**Proteome of human HepG2/C3A hepatocyte spheroids after 21 days in rotary bioreactor culture (1 to 388 of 4663)**

HepG2/C3A is a subclone of the HepG2 human liver tumour line. It was selected for a more hepatocyte-like phenotype and for growth at physiological glucose. The cells were aggregated into spheroids and grown for 21 days in rotating bioreactors, a 3D format that improves their liver-like metabolism. This is the untreated baseline, taken just before fatty-acid exposure began.

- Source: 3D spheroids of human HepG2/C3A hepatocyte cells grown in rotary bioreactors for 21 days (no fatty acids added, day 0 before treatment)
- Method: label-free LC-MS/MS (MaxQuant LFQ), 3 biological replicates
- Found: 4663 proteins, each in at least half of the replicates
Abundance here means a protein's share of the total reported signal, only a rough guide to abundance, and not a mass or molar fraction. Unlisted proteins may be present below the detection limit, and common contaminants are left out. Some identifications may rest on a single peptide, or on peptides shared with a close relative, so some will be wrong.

HSPD1 (60 kDa heat shock protein, mitochondrial): 2.7%; ENO1 (Alpha-enolase): 2.4%; HSP90AB1 (Heat shock protein HSP 90-beta): 1.8%; EEF1A1 (Elongation factor 1-alpha 1): 1.8%; H4C1 (Histone H4): 1.8%; HSPA5 (Endoplasmic reticulum chaperone BiP): 1.7%; HSP90B1 (Endoplasmin): 1.6%; H2BC13 (Histone H2B type 1-L): 1.5%; H2AC14 (Histone H2A type 1-J): 1.5%; FASN (Fatty acid synthase): 1.4%; GAPDH (Glyceraldehyde-3-phosphate dehydrogenase): 1.1%; TUBB4B (Tubulin beta-4B chain): 1.1%; HSPA8 (Heat shock cognate 71 kDa protein): 0.85%; P4HB (Protein disulfide-isomerase): 0.8%; ALDOA (Fructose-bisphosphate aldolase A): 0.79%; KRT18 (Keratin, type I cytoskeletal 18): 0.74%; NPM1 (Nucleophosmin): 0.63%; EEF2 (Elongation factor 2): 0.58%; PKM (Pyruvate kinase PKM): 0.56%; H1-4 (Histone H1.4): 0.55%; CALR (Calreticulin): 0.55%; LDHA (L-lactate dehydrogenase A chain): 0.54%; HSPE1 (10 kDa heat shock protein, mitochondrial): 0.52%; PEBP1 (Phosphatidylethanolamine-binding protein 1): 0.52%; GLUD1 (Glutamate dehydrogenase 1, mitochondrial): 0.51%; HSPA9 (Stress-70 protein, mitochondrial): 0.5%; PDIA3 (Protein disulfide-isomerase A3): 0.49%; NCL (Nucleolin): 0.47%; HSP90AA1 (Heat shock protein HSP 90-alpha): 0.46%.
TPI1 (Triosephosphate isomerase): 0.44%; ACTN4 (Alpha-actinin-4): 0.43%; PRDX1 (Peroxiredoxin-1): 0.42%; CANX (Calnexin): 0.42%; ATP5F1B (ATP synthase F(1) complex subunit beta, mitochondrial): 0.42%; RPS27A (Ubiquitin-ribosomal protein eS31 fusion protein): 0.39%; PDIA4 (Protein disulfide-isomerase A4): 0.36%; HSPA1A (Heat shock 70 kDa protein 1A): 0.35%; PPIA (Peptidyl-prolyl cis-trans isomerase A): 0.34%; FABP1 (Fatty acid-binding protein, liver): 0.34%; HNRNPA1 (Heterogeneous nuclear ribonucleoprotein A1): 0.34%; UGDH (UDP-glucose 6-dehydrogenase): 0.33%; VCP (Transitional endoplasmic reticulum ATPase): 0.33%; HNRNPA2B1 (Heterogeneous nuclear ribonucleoproteins A2/B1): 0.33%; CLTC (Clathrin heavy chain 1): 0.33%; RRBP1 (Ribosome-binding protein 1): 0.32%; HNRNPK (Heterogeneous nuclear ribonucleoprotein K): 0.31%; SPTBN1 (Spectrin beta chain, non-erythrocytic 1): 0.3%; IDH1 (Isocitrate dehydrogenase [NADP] cytoplasmic): 0.3%; FLNA (Filamin-A): 0.29%; TUBB (Tubulin beta chain): 0.28%; PDIA6 (Protein disulfide-isomerase A6): 0.27%; NME2 (Nucleoside diphosphate kinase B): 0.27%; LRPPRC (Leucine-rich PPR motif-containing protein, mitochondrial): 0.27%; PGK1 (Phosphoglycerate kinase 1): 0.26%; ATP5F1A (ATP synthase F(1) complex subunit alpha, mitochondrial): 0.25%; FLNB (Filamin-B): 0.25%; VDAC1 (Non-selective voltage-gated ion channel VDAC1): 0.24%; YWHAE (14-3-3 protein epsilon): 0.24%.
AKR1C3 (Aldo-keto reductase family 1 member C3): 0.24%; ANXA6 (Annexin A6): 0.24%; ATP1A1 (Sodium/potassium-transporting ATPase subunit alpha-1): 0.23%; ANXA5 (Annexin A5): 0.23%; PFN1 (Profilin-1): 0.23%; CFL1 (Cofilin-1): 0.22%; PRDX6 (Peroxiredoxin-6): 0.22%; RPLP2 (Large ribosomal subunit protein P2): 0.22%; CLIC1 (Chloride intracellular channel protein 1): 0.22%; AKR1C1 (Aldo-keto reductase family 1 member C1): 0.21%; HYOU1 (Hypoxia up-regulated protein 1): 0.21%; C1QBP (Complement component 1 Q subcomponent-binding protein, mitochondrial): 0.21%; HNRNPM (Heterogeneous nuclear ribonucleoprotein M): 0.2%; GDI2 (Rab GDP dissociation inhibitor beta): 0.2%; HNRNPU (Heterogeneous nuclear ribonucleoprotein U): 0.2%; PPIB (Peptidyl-prolyl cis-trans isomerase B): 0.2%; ANXA4 (Annexin A4): 0.2%; PGAM1 (Phosphoglycerate mutase 1): 0.19%; RPS3 (Small ribosomal subunit protein uS3): 0.19%; RPSA (Small ribosomal subunit protein uS2): 0.19%; PGD (6-phosphogluconate dehydrogenase, decarboxylating): 0.19%; AHCY (Adenosylhomocysteinase): 0.18%; MDH2 (Malate dehydrogenase, mitochondrial): 0.18%; EEF1G (Elongation factor 1-gamma): 0.18%; XRCC6 (X-ray repair cross-complementing protein 6): 0.18%; PRKDC (DNA-dependent protein kinase catalytic subunit): 0.18%; CALM3 (Calmodulin-3): 0.18%; TKT (Transketolase): 0.18%; RAN (GTP-binding nuclear protein Ran): 0.17%.
XRCC5 (X-ray repair cross-complementing protein 5): 0.17%; DYNC1H1 (Cytoplasmic dynein 1 heavy chain 1): 0.17%; ATIC (Bifunctional purine biosynthesis protein ATIC): 0.17%; HNRNPA3 (Heterogeneous nuclear ribonucleoprotein A3): 0.17%; CCT8 (T-complex protein 1 subunit theta): 0.17%; EIF5A (Eukaryotic translation initiation factor 5A-1): 0.17%; PCBP1 (Poly(rC)-binding protein 1): 0.16%; SHMT2 (Serine hydroxymethyltransferase, mitochondrial): 0.16%; EIF4A1 (Eukaryotic initiation factor 4A-I): 0.16%; EML4 (Echinoderm microtubule-associated protein-like 4): 0.16%; RPLP0 (Large ribosomal subunit protein uL10): 0.16%; RACK1 (Small ribosomal subunit protein RACK1): 0.16%; MYH10 (Myosin-10): 0.16%; VIL1 (Villin-1): 0.16%; LMNA (Prelamin-A/C): 0.16%; CCT2 (T-complex protein 1 subunit beta): 0.16%; ALDH1A1 (Aldehyde dehydrogenase 1A1): 0.16%; PRDX3 (Thioredoxin-dependent peroxide reductase, mitochondrial): 0.15%; SLC25A6 (ADP/ATP translocase 3): 0.15%; PHB1 (Prohibitin 1): 0.15%; CCT3 (T-complex protein 1 subunit gamma): 0.15%; TUBB2B (Tubulin beta-2B chain): 0.15%; PARK7 (Parkinson disease protein 7): 0.15%; RPN1 (Dolichyl-diphosphooligosaccharide--protein glycosyltransferase subunit 1): 0.14%; HNRNPH1 (Heterogeneous nuclear ribonucleoprotein H): 0.14%; HNRNPC (Heterogeneous nuclear ribonucleoproteins C1/C2): 0.14%; TUFM (Elongation factor Tu, mitochondrial): 0.14%; NQO1 (NAD(P)H dehydrogenase [quinone] 1): 0.13%; STIP1 (Stress-induced-phosphoprotein 1): 0.13%.
HSPA4 (Heat shock 70 kDa protein 4): 0.13%; DHRS2 (Dehydrogenase/reductase SDR family member 2, mitochondrial): 0.13%; GOT1 (Aspartate aminotransferase, cytoplasmic): 0.13%; PHGDH (D-3-phosphoglycerate dehydrogenase): 0.13%; TXN (Thioredoxin): 0.13%; KPNB1 (Importin subunit beta-1): 0.13%; AGMAT (Guanidino acid hydrolase, mitochondrial): 0.13%; DHX9 (ATP-dependent RNA helicase A): 0.13%; RPS3A (Small ribosomal subunit protein eS1): 0.13%; SULT1A1 (Sulfotransferase 1A1): 0.13%; TKFC (Triokinase/FMN cyclase): 0.13%; CCT4 (T-complex protein 1 subunit delta): 0.13%; HADHA (Trifunctional enzyme subunit alpha, mitochondrial): 0.13%; CCT5 (T-complex protein 1 subunit epsilon): 0.12%; TCP1 (T-complex protein 1 subunit alpha): 0.12%; CKAP4 (Cytoskeleton-associated protein 4): 0.12%; GFPT1 (Glutamine--fructose-6-phosphate aminotransferase [isomerizing] 1): 0.12%; RPL4 (Large ribosomal subunit protein uL4): 0.12%; ACLY (ATP-citrate synthase): 0.12%; PABPC1 (Polyadenylate-binding protein 1): 0.12%; IGF2BP1 (Insulin-like growth factor 2 mRNA-binding protein 1): 0.12%; ILF3 (Interleukin enhancer-binding factor 3): 0.12%; DDX39B (Spliceosome RNA helicase DDX39B): 0.12%; HNRNPD (Heterogeneous nuclear ribonucleoprotein D0): 0.12%; SOD1 (Superoxide dismutase [Cu-Zn]): 0.12%; GANAB (Neutral alpha-glucosidase AB): 0.12%; RPL12 (Large ribosomal subunit protein uL11): 0.12%; SND1 (Staphylococcal nuclease domain-containing protein 1): 0.12%; PRDX2 (Peroxiredoxin-2): 0.12%.
GPC3 (Glypican-3): 0.12%; VDAC2 (Non-selective voltage-gated ion channel VDAC2): 0.12%; PA2G4 (Proliferation-associated protein 2G4): 0.11%; YWHAZ (14-3-3 protein zeta/delta): 0.11%; RPS12 (Small ribosomal subunit protein eS12): 0.11%; TRIM28 (Transcription intermediary factor 1-beta): 0.11%; HNRNPR (Heterogeneous nuclear ribonucleoprotein R): 0.11%; CSE1L (Exportin-2): 0.11%; ACAT2 (Acetyl-CoA acetyltransferase, cytosolic): 0.11%; CCT6A (T-complex protein 1 subunit zeta): 0.11%; HINT1 (Adenosine 5'-monophosphoramidase HINT1): 0.11%; MYH9 (Myosin-9): 0.11%; DSP (Desmoplakin): 0.11%; SFPQ (Splicing factor, proline- and glutamine-rich): 0.11%; PCNA (Proliferating cell nuclear antigen): 0.11%; DBI (Acyl-CoA-binding protein): 0.11%; ACTBL2 (Beta-actin-like protein 2): 0.11%, seen in 2 of 3; AARS1 (Alanine--tRNA ligase, cytoplasmic): 0.1%; WDR1 (WD repeat-containing protein 1): 0.1%; TLN1 (Talin-1): 0.1%; IPO5 (Importin-5): 0.1%; CCT7 (T-complex protein 1 subunit eta): 0.1%; HDLBP (Vigilin): 0.1%; PHB2 (Prohibitin-2): 0.1%; PRKCSH (Glucosidase 2 subunit beta): 0.099%; GPI (Glucose-6-phosphate isomerase): 0.099%; SSB (Lupus La protein): 0.098%; MTTP (Microsomal triglyceride transfer protein large subunit): 0.097%; TXNDC5 (Thioredoxin domain-containing protein 5): 0.096%.
YWHAQ (14-3-3 protein theta): 0.096%; SNRNP200 (U5 small nuclear ribonucleoprotein 200 kDa helicase): 0.095%; ALDH4A1 (Delta-1-pyrroline-5-carboxylate dehydrogenase, mitochondrial): 0.095%; RPLP1 (Large ribosomal subunit protein P1): 0.094%; LMNB1 (Lamin-B1): 0.094%; ACTN1 (Alpha-actinin-1): 0.092%; PSAT1 (Phosphoserine aminotransferase): 0.092%; DDX21 (Nucleolar RNA helicase 2): 0.091%; MATR3 (Matrin-3): 0.091%; LRRC59 (Leucine-rich repeat-containing protein 59): 0.091%; TFRC (Transferrin receptor protein 1): 0.091%; DARS1 (Aspartate--tRNA ligase, cytoplasmic): 0.09%; SLC3A2 (Amino acid transporter heavy chain SLC3A2): 0.09%; RPN2 (Dolichyl-diphosphooligosaccharide--protein glycosyltransferase subunit 2): 0.09%; TPM3 (Tropomyosin alpha-3 chain): 0.09%; CALU (Calumenin): 0.09%; HNRNPL (Heterogeneous nuclear ribonucleoprotein L): 0.089%; TUBB8 (Tubulin beta-8 chain): 0.088%; BSG (Basigin): 0.088%; UBA1 (Ubiquitin-like modifier-activating enzyme 1): 0.088%; CYB5B (Cytochrome b5 type B): 0.088%; PTBP1 (Polypyrimidine tract-binding protein 1): 0.087%; RPL6 (Large ribosomal subunit protein eL6): 0.087%; GOT2 (Aspartate aminotransferase, mitochondrial): 0.087%; GCN1 (Stalled ribosome sensor GCN1): 0.087%; RPL3 (Large ribosomal subunit protein uL3): 0.086%; RPS2 (Small ribosomal subunit protein uS5): 0.085%; RPS8 (Small ribosomal subunit protein eS8): 0.084%; DPP4 (Dipeptidyl peptidase 4): 0.084%.
AHNAK (Neuroblast differentiation-associated protein AHNAK): 0.084%; UQCRC1 (Cytochrome b-c1 complex subunit 1, mitochondrial): 0.083%; SERBP1 (SERPINE1 mRNA-binding protein 1): 0.083%; RPL7A (Large ribosomal subunit protein eL8): 0.082%; RPS18 (Small ribosomal subunit protein uS13): 0.082%; MDH1 (Malate dehydrogenase, cytoplasmic): 0.081%; UGGT1 (UDP-glucose:glycoprotein glucosyltransferase 1): 0.081%; ASGR1 (Asialoglycoprotein receptor 1): 0.081%; APOE (Apolipoprotein E): 0.081%; ARF4 (ADP-ribosylation factor 4): 0.08%; RPS4X (Small ribosomal subunit protein eS4, X isoform): 0.08%; DDX17 (Probable ATP-dependent RNA helicase DDX17): 0.08%; YWHAB (14-3-3 protein beta/alpha): 0.078%; TRAP1 (Heat shock protein 75 kDa, mitochondrial): 0.078%; IMPDH2 (Inosine-5'-monophosphate dehydrogenase 2): 0.078%; NUDC (Nuclear migration protein nudC): 0.077%; EIF3A (Eukaryotic translation initiation factor 3 subunit A): 0.077%; MTHFD1 (C-1-tetrahydrofolate synthase, cytoplasmic): 0.077%; RPS5 (Small ribosomal subunit protein uS7): 0.077%; SERPINH1 (Serpin H1): 0.077%; DDOST (Dolichyl-diphosphooligosaccharide--protein glycosyltransferase 48 kDa subunit): 0.077%; PAICS (Bifunctional phosphoribosylaminoimidazole carboxylase/phosphoribosylaminoimidazole succinocarboxamide synthetase): 0.076%; PPA1 (Inorganic pyrophosphatase): 0.076%; HSD17B4 (Peroxisomal multifunctional enzyme type 2): 0.076%; EPRS1 (Bifunctional glutamate/proline--tRNA ligase): 0.076%; EIF4G1 (Eukaryotic translation initiation factor 4 gamma 1): 0.076%; POR (NADPH--cytochrome P450 reductase): 0.076%; RPL5 (Large ribosomal subunit protein uL18): 0.076%; ALDOC (Fructose-bisphosphate aldolase C): 0.075%.
RAB1A (Ras-related protein Rab-1A): 0.075%; PARP1 (Poly [ADP-ribose] polymerase 1): 0.075%; UQCRC2 (Cytochrome b-c1 complex subunit 2, mitochondrial): 0.074%; RPL7 (Large ribosomal subunit protein uL30): 0.073%; SULT1A4 (Sulfotransferase 1A4): 0.073%; COPA (Coatomer subunit alpha): 0.073%; MIF (Macrophage migration inhibitory factor): 0.073%; LAP3 (Cytosol aminopeptidase): 0.073%; EEF1B2 (Elongation factor 1-beta): 0.073%; HMGB1 (High mobility group protein B1): 0.072%; PTGES3 (Prostaglandin E synthase 3): 0.072%; SF3B3 (Splicing factor 3B subunit 3): 0.072%; LMAN1 (Protein ERGIC-53): 0.072%; SDHA (Succinate dehydrogenase [ubiquinone] flavoprotein subunit, mitochondrial): 0.072%; EIF4A3 (Eukaryotic initiation factor 4A-III): 0.072%; RPL10A (Large ribosomal subunit protein uL1): 0.072%; HMGCS1 (Hydroxymethylglutaryl-CoA synthase, cytoplasmic): 0.071%; SET (Protein SET): 0.071%; RPS9 (Small ribosomal subunit protein uS4): 0.071%; TOP1 (DNA topoisomerase 1): 0.07%; RPS19 (Small ribosomal subunit protein eS19): 0.07%; ECHS1 (Enoyl-CoA hydratase, mitochondrial): 0.07%; NUP205 (Nuclear pore complex protein Nup205): 0.07%; IARS1 (Isoleucine--tRNA ligase, cytoplasmic): 0.07%; PSMD2 (26S proteasome non-ATPase regulatory subunit 2): 0.07%; PYCR1 (Pyrroline-5-carboxylate reductase 1, mitochondrial): 0.069%; ANP32A (Acidic leucine-rich nuclear phosphoprotein 32 family member A): 0.069%; ACSL4 (Long-chain-fatty-acid--CoA ligase 4): 0.068%; RPS14 (Small ribosomal subunit protein uS11): 0.068%.
IMMT (MICOS complex subunit MIC60): 0.068%; IQGAP2 (Ras GTPase-activating-like protein IQGAP2): 0.068%; NONO (Non-POU domain-containing octamer-binding protein): 0.068%; KHSRP (Far upstream element-binding protein 2): 0.068%; RPL18 (Large ribosomal subunit protein eL18): 0.067%; UBTF (Nucleolar transcription factor 1): 0.067%; COPB1 (Coatomer subunit beta): 0.067%; RPS6KA3 (Ribosomal protein S6 kinase alpha-3): 0.067%; FUS (RNA-binding protein FUS): 0.067%; RPL30 (Large ribosomal subunit protein eL30): 0.066%; PTPN12 (Tyrosine-protein phosphatase non-receptor type 12): 0.066%, seen in 2 of 3; RPS10 (Small ribosomal subunit protein eS10): 0.066%; SRSF1 (Serine/arginine-rich splicing factor 1): 0.065%; RPS20 (Small ribosomal subunit protein uS10): 0.065%; HSP90AB2P (Putative heat shock protein HSP 90-beta 2): 0.065%; PSMA5 (Proteasome subunit alpha type-5): 0.065%; TUBA1C (Tubulin alpha-1C chain): 0.064%; HADHB (Trifunctional enzyme subunit beta, mitochondrial): 0.063%; PRPF8 (Pre-mRNA-processing-splicing factor 8): 0.063%; HNRNPF (Heterogeneous nuclear ribonucleoprotein F): 0.063%; ATP5PD (ATP synthase peripheral stalk subunit d, mitochondrial): 0.063%; RARS1 (Arginine--tRNA ligase, cytoplasmic): 0.063%; ETFA (Electron transfer flavoprotein subunit alpha, mitochondrial): 0.063%; ALDH7A1 (Alpha-aminoadipic semialdehyde dehydrogenase): 0.062%; STMN1 (Stathmin): 0.062%; RPS7 (Small ribosomal subunit protein eS7): 0.062%; FN1 (Fibronectin): 0.062%; PSMD1 (26S proteasome non-ATPase regulatory subunit 1): 0.061%; RPS13 (Small ribosomal subunit protein uS15): 0.061%.
HNRNPA0 (Heterogeneous nuclear ribonucleoprotein A0): 0.061%; SLC25A3 (Solute carrier family 25 member 3): 0.061%; ALDH2 (Aldehyde dehydrogenase, mitochondrial): 0.061%; GSTO1 (Glutathione S-transferase omega-1): 0.061%; MARCKS (Myristoylated alanine-rich C-kinase substrate): 0.061%; ILF2 (Interleukin enhancer-binding factor 2): 0.059%; SRM (Spermidine synthase): 0.059%; ERP29 (Endoplasmic reticulum resident protein 29): 0.059%; RPS6 (Small ribosomal subunit protein eS6): 0.059%; SF3B1 (Splicing factor 3B subunit 1): 0.059%; QARS1 (Glutamine--tRNA ligase): 0.059%; NASP (Nuclear autoantigenic sperm protein): 0.058%; RPS17 (Small ribosomal subunit protein eS17): 0.058%; FUBP1 (Far upstream element-binding protein 1): 0.058%; SEC31A (Protein transport protein Sec31A): 0.058%; YBX1 (Y-box-binding protein 1): 0.058%; PPP2R1A (Serine/threonine-protein phosphatase 2A 65 kDa regulatory subunit A alpha isoform): 0.058%; PEG10 (Retrotransposon-derived protein PEG10): 0.058%; SRSF7 (Serine/arginine-rich splicing factor 7): 0.058%; XPO1 (Exportin-1): 0.058%; DDX3X (ATP-dependent RNA helicase DDX3X): 0.057%; CYB5R3 (NADH-cytochrome b5 reductase 3): 0.057%; ARHGDIA (Rho GDP-dissociation inhibitor 1): 0.057%; DDB1 (DNA damage-binding protein 1): 0.057%; PDLIM1 (PDZ and LIM domain protein 1): 0.057%; OLA1 (Obg-like ATPase 1): 0.057%; CTNNB1 (Catenin beta-1): 0.056%; NHERF1 (Na(+)/H(+) exchange regulatory cofactor NHE-RF1): 0.056%; HSPH1 (Heat shock protein 105 kDa): 0.056%.
NDUFS1 (NADH-ubiquinone oxidoreductase 75 kDa subunit, mitochondrial): 0.056%; ACADVL (Very long-chain specific acyl-CoA dehydrogenase, mitochondrial): 0.055%; CTSD (Cathepsin D): 0.055%; RPS11 (Small ribosomal subunit protein uS17): 0.055%; RPL17 (Large ribosomal subunit protein uL22): 0.055%; GART (Trifunctional purine biosynthetic protein adenosine-3): 0.055%; SLC25A13 (Electrogenic aspartate/glutamate antiporter SLC25A13, mitochondrial): 0.055%; ALDH1B1 (Aldehyde dehydrogenase X, mitochondrial): 0.055%; RPL9 (Large ribosomal subunit protein uL6): 0.055%; CAT (Catalase): 0.054%; SLC25A5 (ADP/ATP translocase 2): 0.054%; RPL15 (Large ribosomal subunit protein eL15): 0.053%; NAP1L4 (Nucleosome assembly protein 1-like 4): 0.053%; APMAP (Adipocyte plasma membrane-associated protein): 0.053%; TPR (Nucleoprotein TPR): 0.053%; CAND1 (Cullin-associated NEDD8-dissociated protein 1): 0.053%; RPL8 (Large ribosomal subunit protein uL2): 0.053%; PGM1 (Phosphoglucomutase-1): 0.052%; EIF3B (Eukaryotic translation initiation factor 3 subunit B): 0.052%; RPS25 (Small ribosomal subunit protein eS25): 0.052%; MRPL13 (Large ribosomal subunit protein uL13m): 0.052%; RAB5A (Ras-related protein Rab-5A): 0.052%; EFTUD2 (116 kDa U5 small nuclear ribonucleoprotein component): 0.051%; UBE2N (Ubiquitin-conjugating enzyme E2 N): 0.051%; KIF5B (Kinesin-1 heavy chain): 0.051%; COMT (Catechol O-methyltransferase): 0.051%; ATP2A2 (Sarcoplasmic/endoplasmic reticulum calcium ATPase 2): 0.051%; MAT1A (S-adenosylmethionine synthase isoform type-1): 0.05%; GSR (Glutathione reductase, mitochondrial): 0.05%.
G3BP1 (Ras GTPase-activating protein-binding protein 1): 0.05%; FH (Fumarate hydratase, mitochondrial): 0.05%; APEX1 (DNA repair nuclease/redox regulator APEX1): 0.05%; ACO2 (Aconitate hydratase, mitochondrial): 0.049%; RALY (RNA-binding protein Raly): 0.049%; KARS1 (Lysine--tRNA ligase): 0.049%; PRDX4 (Peroxiredoxin-4): 0.049%; PSMC6 (26S proteasome regulatory subunit 10B): 0.049%; HNRNPAB (Heterogeneous nuclear ribonucleoprotein A/B): 0.049%; CS (Citrate synthase, mitochondrial): 0.049%; SF3B2 (Splicing factor 3B subunit 2): 0.048%; ADH5 (Alcohol dehydrogenase class-3): 0.048%; ANPEP (Aminopeptidase N): 0.048%; EIF6 (Eukaryotic translation initiation factor 6): 0.048%; LONP1 (Lon protease homolog, mitochondrial): 0.048%; SYNCRIP (Heterogeneous nuclear ribonucleoprotein Q): 0.048%; DDX5 (Probable ATP-dependent RNA helicase DDX5): 0.048%; RANBP1 (Ran-specific GTPase-activating protein): 0.048%; TMED10 (Transmembrane emp24 domain-containing protein 10): 0.048%; COPG1 (Coatomer subunit gamma-1): 0.048%; LMAN2 (Vesicular integral-membrane protein VIP36): 0.048%; AK4 (Adenylate kinase 4, mitochondrial): 0.048%; RPS15A (Small ribosomal subunit protein uS8): 0.047%; FABP5 (Fatty acid-binding protein 5): 0.047%; HNRNPDL (Heterogeneous nuclear ribonucleoprotein D-like): 0.047%; EIF2S3 (Eukaryotic translation initiation factor 2 subunit 3): 0.047%; ST13 (Hsc70-interacting protein): 0.047%; RPL23 (Large ribosomal subunit protein uL14): 0.047%; ACAT1 (Acetyl-CoA acetyltransferase, mitochondrial): 0.047%.
RPL22 (Large ribosomal subunit protein eL22): 0.047%; TPD52L2 (Tumor protein D54): 0.047%; NPEPPS (Puromycin-sensitive aminopeptidase): 0.046%; PSMA7 (Proteasome subunit alpha type-7): 0.046%; AKR1B10 (Aldo-keto reductase family 1 member B10): 0.046%; NAP1L1 (Nucleosome assembly protein 1-like 1): 0.046%; PLEC (Plectin): 0.046%; PTMA (Prothymosin alpha): 0.046%; SLC33A1 (Acetyl-coenzyme A transporter 1): 0.046%; NOP56 (Nucleolar protein 56): 0.046%; MCM3 (DNA replication licensing factor MCM3): 0.046%.

The most abundant proteins are glycolytic enzymes (alpha-enolase, GAPDH, aldolase A), cytosolic, mitochondrial and ER chaperones, and histones, as expected for a proliferating tumour-derived line. Fatty acid synthase and liver-type fatty acid-binding protein both rank high, which reflects the hepatic, lipogenic character of these cells. Values are each protein's share of total protein signal, not absolute amounts.